Transgelin (Chd64), Drosophila melanogaster [Q9VZI1]

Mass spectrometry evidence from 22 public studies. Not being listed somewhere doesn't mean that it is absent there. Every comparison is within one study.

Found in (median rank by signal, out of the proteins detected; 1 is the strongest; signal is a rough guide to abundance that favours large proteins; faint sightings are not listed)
- S2 cells — no. 37 of 1400 (1 study)
- S2 cells (Drosophila melanogaster with Cricket paralysis virus) — no. 41 of 1400 (1 study)
- S2R+ cells — no. 170 of 4200 (1 study)
- midgut — no. 100 of 1400 (3 studies, 100 to 200)
- testis — no. 220 of 5700 (1 study)
- prepupa — no. 330 of 6900 (1 study)
- head — no. 350 of 5300 (3 studies, 270 to 480)
- larva — no. 350 of 5100 (2 studies, 230 to 470)
- whole body — no. 420 of 3100 (3 studies, 310 to 550)
- trachea — no. 200 of 700 (1 study)
- flight muscle — no. 500 of 2200 (1 study)
- male accessory gland — no. 490 of 1500 (1 study)
- female reproductive tract — no. 530 of 1700 (1 study)
- embryo — no. 880 of 1600 (1 study)

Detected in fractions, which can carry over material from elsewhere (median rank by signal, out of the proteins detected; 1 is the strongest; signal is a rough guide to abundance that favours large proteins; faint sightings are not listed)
- Kc167 cells, nucleus — no. 14 of 3600 (1 study)
- L2-4 cells, cytoplasm — no. 14 of 3300 (1 study)
- L2-4 cells, membranes — no. 28 of 3900 (1 study)
- L2-4 cells, soluble nuclear extract — no. 36 of 3800 (1 study)
- L2-4 cells, chromatin — no. 54 of 3400 (1 study)
- L2-4 cells, final pellet — no. 130 of 3300 (1 study)
- brain, mitochondria — no. 130 of 2000 (1 study)
- S2 cells, lipid droplets — no. 490 of 4100 (1 study)

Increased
- indirect flight muscles of adult Drosophila melanogaster; salm knockdown vs wild type: 1.9x (n=2)
- whole third instar Drosophila melanogaster larvae; POLγ exonuclease-deficient mtDNA mutator vs tamas wild-type control: 1.8x (n=4)

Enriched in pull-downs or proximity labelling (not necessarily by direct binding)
- NeutrAvidin pull-downs of biotinylated proteins from fat body of Drosophila melanogaster larvae 0 h after wing imaginal disc ablation; Golgi Mgat2-TurboID vs lacZ without TurboID: 9.3x (n=3)
- NeutrAvidin pull-downs of biotinylated proteins from fat body of Drosophila melanogaster larvae 0 h after wing imaginal disc ablation; cytosolic V5-TurboID vs lacZ without TurboID: 340x (n=3)
- NeutrAvidin pull-downs of biotinylated proteins from fat body of non-ablated Drosophila melanogaster larvae, sampled at the 6 h time point; Golgi Mgat2-TurboID vs lacZ without TurboID: 17x (n=3)
- biotinylated proteins pulled down from larval hemolymph of Drosophila melanogaster expressing a biotin ligase in the fat body; Golgi Mgat2-TurboID vs lacZ control without TurboID: quantified only in Golgi Mgat2-TurboID (n=3)
- biotinylated proteins pulled down from larval hemolymph of Drosophila melanogaster expressing a biotin ligase in the fat body; ER BirA*G3-ER vs lacZ control without TurboID: quantified only in ER BirA*G3 (n=3)